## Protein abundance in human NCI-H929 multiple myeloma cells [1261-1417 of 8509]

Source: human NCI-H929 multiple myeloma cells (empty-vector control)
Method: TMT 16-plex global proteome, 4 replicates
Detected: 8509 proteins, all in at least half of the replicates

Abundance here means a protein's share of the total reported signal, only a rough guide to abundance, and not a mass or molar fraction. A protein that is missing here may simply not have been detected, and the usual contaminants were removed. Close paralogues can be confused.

{"rank": 1261, "gene": "DNPEP", "accession": "Q9ULA0", "protein": "Aspartyl aminopeptidase", "abundance (%)": 0.021}
{"rank": 1262, "gene": "MPRIP", "accession": "Q6WCQ1", "protein": "Myosin phosphatase Rho-interacting protein", "abundance (%)": 0.021}
{"rank": 1263, "gene": "VDAC3", "accession": "Q9Y277", "protein": "Non-selective voltage-gated ion channel VDAC3", "abundance (%)": 0.021}
{"rank": 1264, "gene": "NELFE", "accession": "P18615", "protein": "Negative elongation factor E", "abundance (%)": 0.021}
{"rank": 1265, "gene": "KDM1A", "accession": "O60341", "protein": "Lysine-specific histone demethylase 1A", "abundance (%)": 0.021}
{"rank": 1266, "gene": "RBM19", "accession": "Q9Y4C8", "protein": "Probable RNA-binding protein 19", "abundance (%)": 0.021}
{"rank": 1267, "gene": "ALDH6A1", "accession": "Q02252", "protein": "Methylmalonate-semialdehyde/malonate-semialdehyde dehydrogenase [acylating], mitochondrial", "abundance (%)": 0.021}
{"rank": 1268, "gene": "KMT2D", "accession": "O14686", "protein": "Histone-lysine N-methyltransferase 2D", "abundance (%)": 0.021}
{"rank": 1269, "gene": "STT3B", "accession": "Q8TCJ2", "protein": "Dolichyl-diphosphooligosaccharide--protein glycosyltransferase subunit STT3B", "abundance (%)": 0.021}
{"rank": 1270, "gene": "SHOC2", "accession": "Q9UQ13", "protein": "Leucine-rich repeat protein SHOC-2", "abundance (%)": 0.021}
{"rank": 1271, "gene": "RB1CC1", "accession": "Q8TDY2", "protein": "RB1-inducible coiled-coil protein 1", "abundance (%)": 0.021}
{"rank": 1272, "gene": "AKR1A1", "accession": "P14550", "protein": "Aldo-keto reductase family 1 member A1", "abundance (%)": 0.021}
{"rank": 1273, "gene": "CBX5", "accession": "P45973", "protein": "Chromobox protein homolog 5", "abundance (%)": 0.021}
{"rank": 1274, "gene": "WDR11", "accession": "Q9BZH6", "protein": "WD repeat-containing protein 11", "abundance (%)": 0.021}
{"rank": 1275, "gene": "CAMSAP1", "accession": "Q5T5Y3", "protein": "Calmodulin-regulated spectrin-associated protein 1", "abundance (%)": 0.021}
{"rank": 1276, "gene": "PDXDC1", "accession": "Q6P996", "protein": "Pyridoxal-dependent decarboxylase domain-containing protein 1", "abundance (%)": 0.021}
{"rank": 1277, "gene": "SRP14", "accession": "P37108", "protein": "Signal recognition particle 14 kDa protein", "abundance (%)": 0.021}
{"rank": 1278, "gene": "PSAT1", "accession": "Q9Y617", "protein": "Phosphoserine aminotransferase", "abundance (%)": 0.021}
{"rank": 1279, "gene": "VCPIP1", "accession": "Q96JH7", "protein": "Deubiquitinating protein VCPIP1", "abundance (%)": 0.021}
{"rank": 1280, "gene": "NOL7", "accession": "Q9UMY1", "protein": "U3 small nucleolar RNA-associated protein NOL7", "abundance (%)": 0.021}
{"rank": 1281, "gene": "MYO1E", "accession": "Q12965", "protein": "Unconventional myosin-Ie", "abundance (%)": 0.021}
{"rank": 1282, "gene": "BCL9", "accession": "O00512", "protein": "B-cell CLL/lymphoma 9 protein", "abundance (%)": 0.021}
{"rank": 1283, "gene": "ABCD3", "accession": "P28288", "protein": "ATP-binding cassette sub-family D member 3", "abundance (%)": 0.021}
{"rank": 1284, "gene": "HSPA4L", "accession": "O95757", "protein": "Heat shock 70 kDa protein 4L", "abundance (%)": 0.021}
{"rank": 1285, "gene": "RBM26", "accession": "Q5T8P6", "protein": "RNA-binding protein 26", "abundance (%)": 0.021}
{"rank": 1286, "gene": "ZC3H14", "accession": "Q6PJT7", "protein": "Zinc finger CCCH domain-containing protein 14", "abundance (%)": 0.021}
{"rank": 1287, "gene": "ARID3A", "accession": "Q99856", "protein": "AT-rich interactive domain-containing protein 3A", "abundance (%)": 0.021}
{"rank": 1288, "gene": "LARP4", "accession": "Q71RC2", "protein": "La-related protein 4", "abundance (%)": 0.021}
{"rank": 1289, "gene": "SRBD1", "accession": "Q8N5C6", "protein": "S1 RNA-binding domain-containing protein 1", "abundance (%)": 0.021}
{"rank": 1290, "gene": "MAGED2", "accession": "Q9UNF1", "protein": "Melanoma-associated antigen D2", "abundance (%)": 0.021}
{"rank": 1291, "gene": "TRAF3IP3", "accession": "Q9Y228", "protein": "TRAF3-interacting JNK-activating modulator", "abundance (%)": 0.021}
{"rank": 1292, "gene": "RBM12B", "accession": "Q8IXT5", "protein": "RNA-binding protein 12B", "abundance (%)": 0.021}
{"rank": 1293, "gene": "CLYBL", "accession": "Q8N0X4", "protein": "Citramalyl-CoA lyase, mitochondrial", "abundance (%)": 0.021}
{"rank": 1294, "gene": "GMPS", "accession": "P49915", "protein": "GMP synthase [glutamine-hydrolyzing]", "abundance (%)": 0.021}
{"rank": 1295, "gene": "CORO1A", "accession": "P31146", "protein": "Coronin-1A", "abundance (%)": 0.021}
{"rank": 1296, "gene": "DIS3", "accession": "Q9Y2L1", "protein": "Exosome complex exonuclease RRP44", "abundance (%)": 0.021}
{"rank": 1297, "gene": "DLST", "accession": "P36957", "protein": "Dihydrolipoyllysine-residue succinyltransferase component of 2-oxoglutarate dehydrogenase complex, mitochondrial", "abundance (%)": 0.021}
{"rank": 1298, "gene": "PSMD13", "accession": "Q9UNM6", "protein": "26S proteasome non-ATPase regulatory subunit 13", "abundance (%)": 0.021}
{"rank": 1299, "gene": "SPCS1", "accession": "Q9Y6A9", "protein": "Signal peptidase complex subunit 1", "abundance (%)": 0.021}
{"rank": 1300, "gene": "ST13/ST13P5/ST13P4", "accession": "P50502", "protein": "Hsc70-interacting protein", "abundance (%)": 0.021}
{"rank": 1301, "gene": "DLG1", "accession": "Q12959", "protein": "Disks large homolog 1", "abundance (%)": 0.021}
{"rank": 1302, "gene": "TBC1D15", "accession": "Q8TC07", "protein": "TBC1 domain family member 15", "abundance (%)": 0.021}
{"rank": 1303, "gene": "PHB1", "accession": "P35232", "protein": "Prohibitin 1", "abundance (%)": 0.021}
{"rank": 1304, "gene": "PMPCA", "accession": "Q10713", "protein": "Mitochondrial-processing peptidase subunit alpha", "abundance (%)": 0.021}
{"rank": 1305, "gene": "DNAJB1", "accession": "P25685", "protein": "DnaJ homolog subfamily B member 1", "abundance (%)": 0.021}
{"rank": 1306, "gene": "ELAC2", "accession": "Q9BQ52", "protein": "Zinc phosphodiesterase ELAC protein 2", "abundance (%)": 0.021}
{"rank": 1307, "gene": "AATF", "accession": "Q9NY61", "protein": "Protein AATF", "abundance (%)": 0.021}
{"rank": 1308, "gene": "SUPV3L1", "accession": "Q8IYB8", "protein": "ATP-dependent RNA helicase SUPV3L1, mitochondrial", "abundance (%)": 0.021}
{"rank": 1309, "gene": "SMARCA2", "accession": "P51531", "protein": "SWI/SNF-related matrix-associated actin-dependent regulator of chromatin subfamily A member 2", "abundance (%)": 0.021}
{"rank": 1310, "gene": "FDPS", "accession": "P14324", "protein": "Farnesyl pyrophosphate synthase", "abundance (%)": 0.02}
{"rank": 1311, "gene": "EBNA1BP2", "accession": "Q99848", "protein": "Probable rRNA-processing protein EBP2", "abundance (%)": 0.02}
{"rank": 1312, "gene": "INF2", "accession": "Q27J81", "protein": "Inverted formin-2", "abundance (%)": 0.02}
{"rank": 1313, "gene": "PUS1", "accession": "Q9Y606", "protein": "Pseudouridylate synthase 1 homolog", "abundance (%)": 0.02}
{"rank": 1314, "gene": "SDC1", "accession": "P18827", "protein": "Syndecan-1", "abundance (%)": 0.02}
{"rank": 1315, "gene": "RNF214", "accession": "Q8ND24", "protein": "RING finger protein 214", "abundance (%)": 0.02}
{"rank": 1316, "gene": "KIF23", "accession": "Q02241", "protein": "Kinesin-like protein KIF23", "abundance (%)": 0.02}
{"rank": 1317, "gene": "DDX20", "accession": "Q9UHI6", "protein": "Probable ATP-dependent RNA helicase DDX20", "abundance (%)": 0.02}
{"rank": 1318, "gene": "AMPD2", "accession": "Q01433", "protein": "AMP deaminase 2", "abundance (%)": 0.02}
{"rank": 1319, "gene": "SET/SETSIP", "accession": "Q01105", "protein": "Protein SET", "abundance (%)": 0.02}
{"rank": 1320, "gene": "QSOX2", "accession": "Q6ZRP7", "protein": "Sulfhydryl oxidase 2", "abundance (%)": 0.02}
{"rank": 1321, "gene": "MINPP1", "accession": "Q9UNW1", "protein": "Multiple inositol polyphosphate phosphatase 1", "abundance (%)": 0.02}
{"rank": 1322, "gene": "STAT3", "accession": "P40763", "protein": "Signal transducer and activator of transcription 3", "abundance (%)": 0.02}
{"rank": 1323, "gene": "AIP", "accession": "O00170", "protein": "AH receptor-interacting protein", "abundance (%)": 0.02}
{"rank": 1324, "gene": "ETFA", "accession": "P13804", "protein": "Electron transfer flavoprotein subunit alpha, mitochondrial", "abundance (%)": 0.02}
{"rank": 1325, "gene": "KIFC1", "accession": "Q9BW19", "protein": "Kinesin-like protein KIFC1", "abundance (%)": 0.02}
{"rank": 1326, "gene": "HADH", "accession": "Q16836", "protein": "Hydroxyacyl-coenzyme A dehydrogenase, mitochondrial", "abundance (%)": 0.02}
{"rank": 1327, "gene": "ANKZF1", "accession": "Q9H8Y5", "protein": "tRNA endonuclease ANKZF1", "abundance (%)": 0.02}
{"rank": 1328, "gene": "PSMB3", "accession": "P49720", "protein": "Proteasome subunit beta type-3", "abundance (%)": 0.02}
{"rank": 1329, "gene": "YWHAG", "accession": "P61981", "protein": "14-3-3 protein gamma", "abundance (%)": 0.02}
{"rank": 1330, "gene": "SLMAP", "accession": "Q14BN4", "protein": "Sarcolemmal membrane-associated protein", "abundance (%)": 0.02}
{"rank": 1331, "gene": "NOL11", "accession": "Q9H8H0", "protein": "Nucleolar protein 11", "abundance (%)": 0.02}
{"rank": 1332, "gene": "CTDP1", "accession": "Q9Y5B0", "protein": "RNA polymerase II subunit A C-terminal domain phosphatase", "abundance (%)": 0.02}
{"rank": 1333, "gene": "AK3", "accession": "Q9UIJ7", "protein": "GTP:AMP phosphotransferase AK3, mitochondrial", "abundance (%)": 0.02}
{"rank": 1334, "gene": "CPOX", "accession": "P36551", "protein": "Oxygen-dependent coproporphyrinogen-III oxidase, mitochondrial", "abundance (%)": 0.02}
{"rank": 1335, "gene": "NOP2", "accession": "P46087", "protein": "28S rRNA (cytosine(4447)-C(5))-methyltransferase", "abundance (%)": 0.02}
{"rank": 1336, "gene": "DDX42", "accession": "Q86XP3", "protein": "ATP-dependent RNA helicase DDX42", "abundance (%)": 0.02}
{"rank": 1337, "gene": "PIK3R4", "accession": "Q99570", "protein": "Phosphoinositide 3-kinase regulatory subunit 4", "abundance (%)": 0.02}
{"rank": 1338, "gene": "ARFGEF3", "accession": "Q5TH69", "protein": "Brefeldin A-inhibited guanine nucleotide-exchange protein 3", "abundance (%)": 0.02}
{"rank": 1339, "gene": "CDK12", "accession": "Q9NYV4", "protein": "Cyclin-dependent kinase 12", "abundance (%)": 0.02}
{"rank": 1340, "gene": "ZRANB2", "accession": "O95218", "protein": "Zinc finger Ran-binding domain-containing protein 2", "abundance (%)": 0.02}
{"rank": 1341, "gene": "NUSAP1", "accession": "Q9BXS6", "protein": "Nucleolar and spindle-associated protein 1", "abundance (%)": 0.02}
{"rank": 1342, "gene": "ARFGAP3", "accession": "Q9NP61", "protein": "ADP-ribosylation factor GTPase-activating protein 3", "abundance (%)": 0.02}
{"rank": 1343, "gene": "IDH3A", "accession": "P50213", "protein": "Isocitrate dehydrogenase [NAD] subunit alpha, mitochondrial", "abundance (%)": 0.02}
{"rank": 1344, "gene": "LPCAT4", "accession": "Q643R3", "protein": "Lysophospholipid acyltransferase LPCAT4", "abundance (%)": 0.02}
{"rank": 1345, "gene": "TPD52L2", "accession": "O43399", "protein": "Tumor protein D54", "abundance (%)": 0.02}
{"rank": 1346, "gene": "ADRM1", "accession": "Q16186", "protein": "Proteasomal ubiquitin receptor ADRM1", "abundance (%)": 0.02}
{"rank": 1347, "gene": "LSM14B", "accession": "Q9BX40", "protein": "Protein LSM14 homolog B", "abundance (%)": 0.02}
{"rank": 1348, "gene": "HCLS1", "accession": "P14317", "protein": "Hematopoietic lineage cell-specific protein", "abundance (%)": 0.02}
{"rank": 1349, "gene": "LUC7L2", "accession": "Q9Y383", "protein": "Putative RNA-binding protein Luc7-like 2", "abundance (%)": 0.02}
{"rank": 1350, "gene": "ETFB", "accession": "P38117", "protein": "Electron transfer flavoprotein subunit beta", "abundance (%)": 0.02}
{"rank": 1351, "gene": "CIRBP", "accession": "Q14011", "protein": "Cold-inducible RNA-binding protein", "abundance (%)": 0.02}
{"rank": 1352, "gene": "MRPL19", "accession": "P49406", "protein": "Large ribosomal subunit protein bL19m", "abundance (%)": 0.02}
{"rank": 1353, "gene": "DNAJB11", "accession": "Q9UBS4", "protein": "DnaJ homolog subfamily B member 11", "abundance (%)": 0.02}
{"rank": 1354, "gene": "PALS2", "accession": "Q9NZW5", "protein": "Protein PALS2", "abundance (%)": 0.02}
{"rank": 1355, "gene": "PLA2G4A", "accession": "P47712", "protein": "Cytosolic phospholipase A2", "abundance (%)": 0.02}
{"rank": 1356, "gene": "TFG", "accession": "Q92734", "protein": "Protein TFG", "abundance (%)": 0.02}
{"rank": 1357, "gene": "CNP", "accession": "P09543", "protein": "2',3'-cyclic-nucleotide 3'-phosphodiesterase", "abundance (%)": 0.02}
{"rank": 1358, "gene": "HMGN5", "accession": "P82970", "protein": "High mobility group nucleosome-binding domain-containing protein 5", "abundance (%)": 0.02}
{"rank": 1359, "gene": "MANF", "accession": "P55145", "protein": "Mesencephalic astrocyte-derived neurotrophic factor", "abundance (%)": 0.02}
{"rank": 1360, "gene": "ICAM1", "accession": "P05362", "protein": "Intercellular adhesion molecule 1", "abundance (%)": 0.02}
{"rank": 1361, "gene": "NDUFA10", "accession": "O95299", "protein": "NADH dehydrogenase [ubiquinone] 1 alpha subcomplex subunit 10, mitochondrial", "abundance (%)": 0.02}
{"rank": 1362, "gene": "BROX", "accession": "Q5VW32", "protein": "BRO1 domain-containing protein BROX", "abundance (%)": 0.02}
{"rank": 1363, "gene": "NBEAL2", "accession": "Q6ZNJ1", "protein": "Neurobeachin-like protein 2", "abundance (%)": 0.02}
{"rank": 1364, "gene": "NOL6", "accession": "Q9H6R4", "protein": "Nucleolar protein 6", "abundance (%)": 0.02}
{"rank": 1365, "gene": "PUS7", "accession": "Q96PZ0", "protein": "Pseudouridylate synthase 7 homolog", "abundance (%)": 0.02}
{"rank": 1366, "gene": "XRCC1", "accession": "P18887", "protein": "DNA repair protein XRCC1", "abundance (%)": 0.02}
{"rank": 1367, "gene": "ZNF292", "accession": "O60281", "protein": "Zinc finger protein 292", "abundance (%)": 0.02}
{"rank": 1368, "gene": "SMARCE1", "accession": "Q969G3", "protein": "SWI/SNF-related matrix-associated actin-dependent regulator of chromatin subfamily E member 1", "abundance (%)": 0.02}
{"rank": 1369, "gene": "NDUFV1", "accession": "P49821", "protein": "NADH dehydrogenase [ubiquinone] flavoprotein 1, mitochondrial", "abundance (%)": 0.02}
{"rank": 1370, "gene": "GCDH", "accession": "Q92947", "protein": "Glutaryl-CoA dehydrogenase, mitochondrial", "abundance (%)": 0.02}
{"rank": 1371, "gene": "PPP6R2", "accession": "O75170", "protein": "Serine/threonine-protein phosphatase 6 regulatory subunit 2", "abundance (%)": 0.02}
{"rank": 1372, "gene": "PPP1R18", "accession": "Q6NYC8", "protein": "Phostensin", "abundance (%)": 0.02}
{"rank": 1373, "gene": "SDAD1", "accession": "Q9NVU7", "protein": "Protein SDA1 homolog", "abundance (%)": 0.02}
{"rank": 1374, "gene": "FKBP15", "accession": "Q5T1M5", "protein": "FK506-binding protein 15", "abundance (%)": 0.02}
{"rank": 1375, "gene": "FOXO3", "accession": "O43524", "protein": "Forkhead box protein O3", "abundance (%)": 0.02}
{"rank": 1376, "gene": "MALT1", "accession": "Q9UDY8", "protein": "Mucosa-associated lymphoid tissue lymphoma translocation protein 1", "abundance (%)": 0.02}
{"rank": 1377, "gene": "EIF2D", "accession": "P41214", "protein": "Eukaryotic translation initiation factor 2D", "abundance (%)": 0.02}
{"rank": 1378, "gene": "NOL10", "accession": "Q9BSC4", "protein": "Nucleolar protein 10", "abundance (%)": 0.02}
{"rank": 1379, "gene": "NDUFS8", "accession": "O00217", "protein": "NADH dehydrogenase [ubiquinone] iron-sulfur protein 8, mitochondrial", "abundance (%)": 0.02}
{"rank": 1380, "gene": "KPNA6", "accession": "O60684", "protein": "Importin subunit alpha-7", "abundance (%)": 0.02}
{"rank": 1381, "gene": "RTF1", "accession": "Q92541", "protein": "RNA polymerase-associated protein RTF1 homolog", "abundance (%)": 0.02}
{"rank": 1382, "gene": "CEP350", "accession": "Q5VT06", "protein": "Centrosome-associated protein 350", "abundance (%)": 0.02}
{"rank": 1383, "gene": "CLPP", "accession": "Q16740", "protein": "ATP-dependent Clp protease proteolytic subunit, mitochondrial", "abundance (%)": 0.02}
{"rank": 1384, "gene": "ESF1", "accession": "Q9H501", "protein": "ESF1 homolog", "abundance (%)": 0.02}
{"rank": 1385, "gene": "EML4", "accession": "Q9HC35", "protein": "Echinoderm microtubule-associated protein-like 4", "abundance (%)": 0.02}
{"rank": 1386, "gene": "PAXBP1", "accession": "Q9Y5B6", "protein": "PAX3- and PAX7-binding protein 1", "abundance (%)": 0.02}
{"rank": 1387, "gene": "SPECC1", "accession": "Q5M775", "protein": "Cytospin-B", "abundance (%)": 0.019}
{"rank": 1388, "gene": "SCAPER", "accession": "Q9BY12", "protein": "S phase cyclin A-associated protein in the endoplasmic reticulum", "abundance (%)": 0.019}
{"rank": 1389, "gene": "PRCC", "accession": "Q92733", "protein": "Proline-rich protein PRCC", "abundance (%)": 0.019}
{"rank": 1390, "gene": "TSFM", "accession": "P43897", "protein": "Elongation factor Ts, mitochondrial", "abundance (%)": 0.019}
{"rank": 1391, "gene": "HNRNPH2", "accession": "P55795", "protein": "Heterogeneous nuclear ribonucleoprotein H2", "abundance (%)": 0.019}
{"rank": 1392, "gene": "RAB34", "accession": "Q9BZG1", "protein": "Ras-related protein Rab-34", "abundance (%)": 0.019}
{"rank": 1393, "gene": "ADH5", "accession": "P11766", "protein": "Alcohol dehydrogenase class-3", "abundance (%)": 0.019}
{"rank": 1394, "gene": "GPKOW", "accession": "Q92917", "protein": "G-patch domain and KOW motifs-containing protein", "abundance (%)": 0.019}
{"rank": 1395, "gene": "CUX1", "accession": "P39880", "protein": "Homeobox protein cut-like 1", "abundance (%)": 0.019}
{"rank": 1396, "gene": "TRMT1L", "accession": "Q7Z2T5", "protein": "tRNA (guanine(27)-N(2))-dimethyltransferase", "abundance (%)": 0.019}
{"rank": 1397, "gene": "PDLIM3", "accession": "Q53GG5", "protein": "PDZ and LIM domain protein 3", "abundance (%)": 0.019}
{"rank": 1398, "gene": "GTF2E2", "accession": "P29084", "protein": "Transcription initiation factor IIE subunit beta", "abundance (%)": 0.019}
{"rank": 1399, "gene": "POLRMT", "accession": "O00411", "protein": "DNA-directed RNA polymerase, mitochondrial", "abundance (%)": 0.019}
{"rank": 1400, "gene": "NKRF", "accession": "O15226", "protein": "NF-kappa-B-repressing factor", "abundance (%)": 0.019}
{"rank": 1401, "gene": "SLC4A1AP", "accession": "Q9BWU0", "protein": "Kanadaptin", "abundance (%)": 0.019}
{"rank": 1402, "gene": "FAM136A", "accession": "Q96C01", "protein": "Protein FAM136A", "abundance (%)": 0.019}
{"rank": 1403, "gene": "AFDN", "accession": "P55196", "protein": "Afadin", "abundance (%)": 0.019}
{"rank": 1404, "gene": "POR", "accession": "P16435", "protein": "NADPH--cytochrome P450 reductase", "abundance (%)": 0.019}
{"rank": 1405, "gene": "MRPL24", "accession": "Q96A35", "protein": "Large ribosomal subunit protein uL24m", "abundance (%)": 0.019}
{"rank": 1406, "gene": "MED12", "accession": "Q93074", "protein": "Mediator of RNA polymerase II transcription subunit 12", "abundance (%)": 0.019}
{"rank": 1407, "gene": "MARK2", "accession": "Q7KZI7", "protein": "Serine/threonine-protein kinase MARK2", "abundance (%)": 0.019}
{"rank": 1408, "gene": "DYNLL1", "accession": "P63167", "protein": "Dynein light chain 1, cytoplasmic", "abundance (%)": 0.019}
{"rank": 1409, "gene": "RAD23B", "accession": "P54727", "protein": "UV excision repair protein RAD23 homolog B", "abundance (%)": 0.019}
{"rank": 1410, "gene": "PSME3", "accession": "P61289", "protein": "Proteasome activator complex subunit 3", "abundance (%)": 0.019}
{"rank": 1411, "gene": "DDX51", "accession": "Q8N8A6", "protein": "ATP-dependent RNA helicase DDX51", "abundance (%)": 0.019}
{"rank": 1412, "gene": "KDM5A", "accession": "P29375", "protein": "Lysine-specific demethylase 5A", "abundance (%)": 0.019}
{"rank": 1413, "gene": "H1-10", "accession": "Q92522", "protein": "Histone H1.10", "abundance (%)": 0.019}
{"rank": 1414, "gene": "ENDOD1", "accession": "O94919", "protein": "Endonuclease domain-containing 1 protein", "abundance (%)": 0.019}
{"rank": 1415, "gene": "NUF2", "accession": "Q9BZD4", "protein": "Kinetochore protein Nuf2", "abundance (%)": 0.019}
{"rank": 1416, "gene": "TAP1", "accession": "Q03518", "protein": "Antigen peptide transporter 1", "abundance (%)": 0.019}
{"rank": 1417, "gene": "PTPN23", "accession": "Q9H3S7", "protein": "Tyrosine-protein phosphatase non-receptor type 23", "abundance (%)": 0.019}